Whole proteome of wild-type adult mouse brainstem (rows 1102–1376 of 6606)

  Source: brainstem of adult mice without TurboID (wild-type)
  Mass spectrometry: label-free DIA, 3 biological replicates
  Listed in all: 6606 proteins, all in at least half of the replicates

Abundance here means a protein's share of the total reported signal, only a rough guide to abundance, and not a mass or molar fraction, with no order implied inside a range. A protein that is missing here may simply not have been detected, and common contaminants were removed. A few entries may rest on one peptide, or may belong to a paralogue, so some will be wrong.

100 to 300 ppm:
gene_name	accession	protein
Hspa1b	P17879	Heat shock 70 kDa protein 1B
Srsf1	Q6PDM2	Serine/arginine-rich splicing factor 1
Usp24	B1AY13	Ubiquitin carboxyl-terminal hydrolase 24

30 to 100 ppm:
gene	protein_id	description
Abhd12	Q99LR1	Lysophosphatidylserine lipase ABHD12
Abhd4	Q8VD66	(Lyso)-N-acylphosphatidylethanolamine lipase
Ablim2	Q8BL65	Actin-binding LIM protein 2
Aco1	P28271	Cytoplasmic aconitate hydratase
Acot11	Q8VHQ9	Acyl-coenzyme A thioesterase 11
Acot12	Q9DBK0	Acetyl-coenzyme A thioesterase
Adgrl3	Q80TS3	Adhesion G protein-coupled receptor L3
Adprs	Q8CG72	ADP-ribosylhydrolase ARH3
Adsl	P54822	Adenylosuccinate lyase
Adss2	P46664	Adenylosuccinate synthetase isozyme 2
Agpat3	Q9D517	1-acyl-sn-glycerol-3-phosphate acyltransferase gamma
Alyref	O08583	THO complex subunit 4
Anxa2	P07356	Annexin A2
Ap1g1	P22892	AP-1 complex subunit gamma-1
Ap1m1	P35585	AP-1 complex subunit mu-1
Apmap	Q9D7N9	Adipocyte plasma membrane-associated protein
Appl1	Q8K3H0	DCC-interacting protein 13-alpha
Arf4	P61750	ADP-ribosylation factor 4
Arl3	Q9WUL7	ADP-ribosylation factor-like protein 3
Arl6ip5	Q8R5J9	PRA1 family protein 3
Arpc5l	Q9D898	Actin-related protein 2/3 complex subunit 5-like protein
Atic	Q9CWJ9	Bifunctional purine biosynthesis protein ATIC
Atp2b4	Q6Q477	Plasma membrane calcium-transporting ATPase 4
Atp6v1g1	Q9CR51	V-type proton ATPase subunit G 1
Atpaf1	Q811I0	ATP synthase mitochondrial F1 complex assembly factor 1
Bmp2k	Q91Z96	BMP-2-inducible protein kinase
Brd4	Q9ESU6	Bromodomain-containing protein 4
Bsn	O88737	Protein bassoon
Ca14	Q9WVT6	Carbonic anhydrase 14
Cacna1a	P97445	Voltage-dependent P/Q-type calcium channel subunit alpha-1A
Cacna2d2	Q6PHS9	Voltage-dependent calcium channel subunit alpha-2/delta-2
Capg	P24452	Macrophage-capping protein
Capza1	P47753	F-actin-capping protein subunit alpha-1
Carhsp1	Q9CR86	Calcium-regulated heat stable protein 1
Cdc37	Q61081	Hsp90 co-chaperone Cdc37
Cdk14	O35495	Cyclin-dependent kinase 14
Ciapin1	Q8WTY4	Anamorsin
Ckap5	A2AGT5	Cytoskeleton-associated protein 5
Clip1	Q922J3	CAP-Gly domain-containing linker protein 1
Cntnap2	Q9CPW0	Contactin-associated protein-like 2
Col1a2	Q01149	Collagen alpha-2(I) chain
Copg2	Q9QXK3	Coatomer subunit gamma-2
Cops3	O88543	COP9 signalosome complex subunit 3
Cops5	O35864	COP9 signalosome complex subunit 5
Coro1b	Q9WUM3	Coronin-1B
Cpe	Q00493	Carboxypeptidase E
Crhr2	Q60748	Corticotropin-releasing factor receptor 2
Crip2	Q9DCT8	Cysteine-rich protein 2
Cripto	P51865	Teratocarcinoma-derived growth factor
Crk	Q64010	Adapter molecule crk
Crkl	P47941	Crk-like protein
Cse1l	Q9ERK4	Exportin-2
Cyb5a	P56395	Cytochrome b5
Cyb5r1	Q9DB73	NADH-cytochrome b5 reductase 1
Dera	Q91YP3	Deoxyribose-phosphate aldolase
Dlg1	Q811D0	Disks large homolog 1
Dnaja2	Q9QYJ0	DnaJ homolog subfamily A member 2
Dnajb6	O54946	DnaJ homolog subfamily B member 6
Dnajc11	Q5U458	DnaJ homolog subfamily C member 11
Dtd1	Q9DD18	D-aminoacyl-tRNA deacylase 1
Dync1i2	O88487	Cytoplasmic dynein 1 intermediate chain 2
Dync1li2	Q6PDL0	Cytoplasmic dynein 1 light intermediate chain 2
Dyrk1b	Q9Z188	Dual specificity tyrosine-phosphorylation-regulated kinase 1B
Eif1	P48024	Eukaryotic translation initiation factor 1
Eif3b	Q8JZQ9	Eukaryotic translation initiation factor 3 subunit B
Eif4a1	P60843	Eukaryotic initiation factor 4A-I
Elavl3	Q60900	ELAV-like protein 3
Eml6	Q5SQM0	Echinoderm microtubule-associated protein-like 6
Enpp1	P06802	Ectonucleotide pyrophosphatase/phosphodiesterase family member 1
Ephx1	Q9D379	Epoxide hydrolase 1
Eps15l1	Q60902	Epidermal growth factor receptor substrate 15-like 1
Erh	P84089	Enhancer of rudimentary homolog
Erlin2	Q8BFZ9	Erlin-2
Faf1	P54731	FAS-associated factor 1
Fah	P35505	Fumarylacetoacetase
Fam162a	Q9D6U8	Protein FAM162A
Farsb	Q9WUA2	Phenylalanine--tRNA ligase beta subunit
Fau	P62862	Ubiquitin-like FUBI-ribosomal protein eS30 fusion protein
Fgf1	P61148	Fibroblast growth factor 1
Fhl1	P97447	Four and a half LIM domains protein 1
Fkbp3	Q62446	Peptidyl-prolyl cis-trans isomerase FKBP3
Flot1	O08917	Flotillin-1
Flot2	Q60634	Flotillin-2
Fn3krp	Q8K274	Ketosamine-3-kinase
Ganab	Q8BHN3	Neutral alpha-glucosidase AB
Gclc	P97494	Glutamate--cysteine ligase catalytic subunit
Gdf10	P97737	Growth/differentiation factor 10
Ggh	Q9Z0L8	Gamma-glutamyl hydrolase
Git1	Q68FF6	ARF GTPase-activating protein GIT1
Glg1	Q61543	Golgi apparatus protein 1
Glyr1	Q922P9	Cytokine-like nuclear factor N-PAC
Gmppb	Q8BTZ7	Mannose-1-phosphate guanylyltransferase catalytic subunit beta
Gna11	P21278	Guanine nucleotide-binding protein subunit alpha-11
Gng2	P63213	Guanine nucleotide-binding protein G(I)/G(S)/G(O) subunit gamma-2
Gngt2	Q61017	Guanine nucleotide-binding protein G(I)/G(S)/G(O) subunit gamma-T2
Gpc1	Q9QZF2	Glypican-1
Gpn1	Q8VCE2	GPN-loop GTPase 1
Gpr37	Q9QY42	Prosaposin receptor GPR37
Gps1	Q99LD4	COP9 signalosome complex subunit 1
Gpt	Q8QZR5	Alanine aminotransferase 1
Gsk3b	Q9WV60	Glycogen synthase kinase-3 beta
Gstk1	Q9DCM2	Glutathione S-transferase kappa 1
Gstz1	Q9WVL0	Maleylacetoacetate isomerase
Hdlbp	Q8VDJ3	Vigilin
Heph	Q9Z0Z4	Hephaestin
Hip1	Q8VD75	Huntingtin-interacting protein 1
Hip1r	Q9JKY5	Huntingtin-interacting protein 1-related protein
Hnrnpm	Q9D0E1	Heterogeneous nuclear ribonucleoprotein M
Hras	Q61411	GTPase HRas
Hsd17b10	O08756	3-hydroxyacyl-CoA dehydrogenase type-2
Hsd17b12	O70503	Very-long-chain 3-oxoacyl-CoA reductase
Hspa12b	Q9CZJ2	Heat shock 70 kDa protein 12B
Hspb1	P14602	Heat shock protein beta-1
Hyou1	Q9JKR6	Hypoxia up-regulated protein 1
Il18	P70380	Interleukin-18
Il6ra	P22272	Interleukin-6 receptor subunit alpha
Ipo9	Q91YE6	Importin-9
Kcna6	Q61923	Potassium voltage-gated channel subfamily A member 6
Kgd4	Q9CQX8	Alpha-ketoglutarate dehydrogenase component 4
Klc2	O88448	Kinesin light chain 2
Lancl1	O89112	Glutathione S-transferase LANCL1
Lancl2	Q9JJK2	LanC-like protein 2
Lrrfip2	Q91WK0	Leucine-rich repeat flightless-interacting protein 2
Lta4h	P24527	Leukotriene A-4 hydrolase
Lypla1	P97823	Acyl-protein thioesterase 1
Lypla2	Q9WTL7	Acyl-protein thioesterase 2
Macroh2a1	Q9QZQ8	Core histone macro-H2A.1
Mapk9	Q9WTU6	Mitogen-activated protein kinase 9
Mat2a	Q3THS6	S-adenosylmethionine synthase isoform type-2
Mblac2	Q8BL86	Acyl-coenzyme A thioesterase MBLAC2
Mcts1	Q9DB27	Malignant T-cell-amplified sequence 1
Me1	P06801	NADP-dependent malic enzyme
Mlec	Q6ZQI3	Malectin
Mtch1	Q791T5	Mitochondrial carrier homolog 1
Muc4	Q8JZM8	Mucin-4
Myadm	O35682	Myeloid-associated differentiation marker
Myh14	Q6URW6	Myosin-14
Myh9	Q8VDD5	Myosin-9
Nap1l1	P28656	Nucleosome assembly protein 1-like 1
Ncam2	O35136	Neural cell adhesion molecule 2
Nceh1	Q8BLF1	Neutral cholesterol ester hydrolase 1
Nckap1	P28660	Nck-associated protein 1
Nckipsd	Q9ESJ4	NCK-interacting protein with SH3 domain
Ncs1	Q8BNY6	Neuronal calcium sensor 1
Nherf1	P70441	Na(+)/H(+) exchange regulatory cofactor NHE-RF1
Nlgn2	Q69ZK9	Neuroligin-2
Nol11	Q8BJW5	Nucleolar protein 11
Nras	P08556	GTPase NRas
Nt5c3a	Q9D020	Cytosolic 5'-nucleotidase 3A
Numa1	E9Q7G0	Nuclear mitotic apparatus protein 1
Numbl	O08919	Numb-like protein
Nup160	Q9Z0W3	Nuclear pore complex protein Nup160
Nup98	Q6PFD9	Nuclear pore complex protein Nup98-Nup96
Ocrl	Q6NVF0	Inositol polyphosphate 5-phosphatase OCRL
Opalin	Q7M750	Opalin
Pacsin2	Q9WVE8	Protein kinase C and casein kinase substrate in neurons protein 2
Padi2	Q08642	Protein-arginine deiminase type-2
Paics	Q9DCL9	Bifunctional phosphoribosylaminoimidazole carboxylase/phosphoribosylaminoimidazole succinocarboxamide synthetase
Pdap1	Q3UHX2	28 kDa heat- and acid-stable phosphoprotein
Phf24	Q80TL4	PHD finger protein 24
Phtf1	Q9QZ09	Protein PHTF1
Pi4ka	E9Q3L2	Phosphatidylinositol 4-kinase alpha
Pin1	Q9QUR7	Peptidyl-prolyl cis-trans isomerase NIMA-interacting 1
Pip4k2b	Q80XI4	Phosphatidylinositol 5-phosphate 4-kinase type-2 beta
Plpbp	Q9Z2Y8	Pyridoxal phosphate homeostasis protein
Ppm1a	P49443	Protein phosphatase 1A
Ppme1	Q8BVQ5	Protein phosphatase methylesterase 1
Ppp1cc	P63087	Serine/threonine-protein phosphatase PP1-gamma catalytic subunit
Ppp2r2a	Q6P1F6	Serine/threonine-protein phosphatase 2A 55 kDa regulatory subunit B alpha isoform
Prelp	Q9JK53	Prolargin
Prkar2b	P31324	cAMP-dependent protein kinase type II-beta regulatory subunit
Prps1	Q9D7G0	Ribose-phosphate pyrophosphokinase 1
Prps2	Q9CS42	Ribose-phosphate pyrophosphokinase 2
Psd2	Q6P1I6	PH and SEC7 domain-containing protein 2
Psip1	Q99JF8	PC4 and SFRS1-interacting protein
Psma2	P49722	Proteasome subunit alpha type-2
Psmb3	Q9R1P1	Proteasome subunit beta type-3
Psmc3	O88685	26S proteasome regulatory subunit 6A
Psmc4	P54775	26S proteasome regulatory subunit 6B
Psmd11	Q8BG32	26S proteasome non-ATPase regulatory subunit 11
Psmd2	Q8VDM4	26S proteasome non-ATPase regulatory subunit 2
Psmd4	O35226	26S proteasome non-ATPase regulatory subunit 4
Psmd5	Q8BJY1	26S proteasome non-ATPase regulatory subunit 5
Psmd7	P26516	26S proteasome non-ATPase regulatory subunit 7
Ptpn11	P35235	Tyrosine-protein phosphatase non-receptor type 11
Ptprd	Q64487	Receptor-type tyrosine-protein phosphatase delta
Rab24	P35290	Ras-related protein Rab-24
Rab3gap1	Q80UJ7	Rab3 GTPase-activating protein catalytic subunit
Rab3gap2	Q8BMG7	Rab3 GTPase-activating protein non-catalytic subunit
Rabgef1	Q9JM13	Rab5 GDP/GTP exchange factor
Rae1	Q8C570	mRNA export factor
Ralgapb	Q8BQZ4	Ral GTPase-activating protein subunit beta
Rap1gap	A2ALS5	Rap1 GTPase-activating protein 1
Rapgef4	Q9EQZ6	Rap guanine nucleotide exchange factor 4
Rbm14	Q8C2Q3	RNA-binding protein 14
Rbx1	P62878	E3 ubiquitin-protein ligase RBX1
Rgs6	Q9Z2H2	Regulator of G-protein signaling 6
Rmdn1	Q9DCV4	Regulator of microtubule dynamics protein 1
Rnpep	Q8VCT3	Aminopeptidase B
Robo3	Q9Z2I4	Roundabout homolog 3
Rpl13	P47963	Large ribosomal subunit protein eL13
Rpl13a	P19253	Large ribosomal subunit protein uL13
Rpl17	Q9CPR4	Large ribosomal subunit protein uL22
Rpl19	P84099	Large ribosomal subunit protein eL19
Rpl23	P62830	Large ribosomal subunit protein uL14
Rpl26	P61255	Large ribosomal subunit protein uL24
Rpl27	P61358	Large ribosomal subunit protein eL27
Rpl29	P47915	Large ribosomal subunit protein eL29
Rpn1	Q91YQ5	Dolichyl-diphosphooligosaccharide--protein glycosyltransferase subunit 1
Rps26	P62855	Small ribosomal subunit protein eS26
Rps6	P62754	Small ribosomal subunit protein eS6
Rps9	Q6ZWN5	Small ribosomal subunit protein uS4
S100a13	P97352	Protein S100-A13
Sacm1l	Q9EP69	Phosphatidylinositol-3-phosphatase SAC1
Sar1b	Q9CQC9	Small COPII coat GTPase SAR1B
Scfd1	Q8BRF7	Sec1 family domain-containing protein 1
Scg2	Q03517	Secretogranin-2
Scrn3	Q3TMH2	Secernin-3
Sel1l	Q9Z2G6	Protein sel-1 homolog 1
Serbp1	Q9CY58	SERPINE1 mRNA-binding protein 1
Serping1	P97290	Plasma protease C1 inhibitor
Sf3a1	Q8K4Z5	Splicing factor 3A subunit 1
Sfxn1	Q99JR1	Sideroflexin-1
Sgip1	Q8VD37	SH3-containing GRB2-like protein 3-interacting protein 1
Sgta	Q8BJU0	Small glutamine-rich tetratricopeptide repeat-containing protein alpha
Sh3bgrl3	Q91VW3	SH3 domain-binding glutamic acid-rich-like protein 3
Slc24a2	Q8BUN9	Sodium/potassium/calcium exchanger 2
Slc38a3	Q9DCP2	Sodium-coupled neutral amino acid transporter 3
Slc4a10	Q5DTL9	Sodium-driven chloride bicarbonate exchanger
Slc6a17	Q8BJI1	Sodium-dependent neutral amino acid transporter SLC6A17
Smap1	Q91VZ6	Stromal membrane-associated protein 1
Snap29	Q9ERB0	Synaptosomal-associated protein 29
Snrnp40	Q6PE01	U5 small nuclear ribonucleoprotein 40 kDa protein
Sntn	Q8C9X1	Sentan
Snx1	Q9WV80	Sorting nexin-1
Snx27	Q3UHD6	Sorting nexin-27
Stmn2	P55821	Stathmin-2
Strap	Q9Z1Z2	Serine-threonine kinase receptor-associated protein
Sub1	P11031	Activated RNA polymerase II transcriptional coactivator p15
Sugt1	Q9CX34	Protein SGT1 homolog
Sumf1	Q8R0F3	Formylglycine-generating enzyme
Sv2c	Q69ZS6	Synaptic vesicle glycoprotein 2C
Synj2bp	Q9D6K5	Synaptojanin-2-binding protein
Syt3	O35681	Synaptotagmin-3
Tagln	P37804	Transgelin
Tbc1d10a	P58802	TBC1 domain family member 10A
Tcta	Q8VEA7	T-cell leukemia translocation-altered gene protein homolog
Tjp1	P39447	Tight junction protein 1
Tmem126a	Q9D8Y1	Transmembrane protein 126A
Tmem14c	Q9CQN6	Transmembrane protein 14C
Tmem30a	Q8VEK0	Cell cycle control protein 50A
Tmem35a	Q9D328	Novel acetylcholine receptor chaperone
Tmx2	Q9D710	Thioredoxin-related transmembrane protein 2
Tomm20	Q9DCC8	Mitochondrial import receptor subunit TOM20 homolog
Tpd52l2	Q9CYZ2	Tumor protein D54
Tpp2	Q64514	Tripeptidyl-peptidase 2
Tpr	F6ZDS4	Nucleoprotein TPR
Tprg1l	Q9DBS2	Tumor protein p63-regulated gene 1-like protein
Trappc2	Q9CQP2	Trafficking protein particle complex subunit 2
Ttc39b	Q8BYY4	Tetratricopeptide repeat protein 39B
Ube2o	Q6ZPJ3	(E3-independent) E2 ubiquitin-conjugating enzyme UBE2O
Ube2v2	Q9D2M8	Ubiquitin-conjugating enzyme E2 variant 2
Ube4a	E9Q735	Ubiquitin conjugation factor E4 A
Ubfd1	Q78JW9	Ubiquitin domain-containing protein UBFD1
Ubqln1	Q8R317	Ubiquilin-1
Ugcg	O88693	Ceramide glucosyltransferase
Unc45a	Q99KD5	Protein unc-45 homolog A
Vcl	Q64727	Vinculin
Vhl	P40338	von Hippel-Lindau disease tumor suppressor
Vps26b	Q8C0E2	Vacuolar protein sorting-associated protein 26B
Wdr7	Q920I9	WD repeat-containing protein 7
Ykt6	Q9CQW1	Synaptobrevin homolog YKT6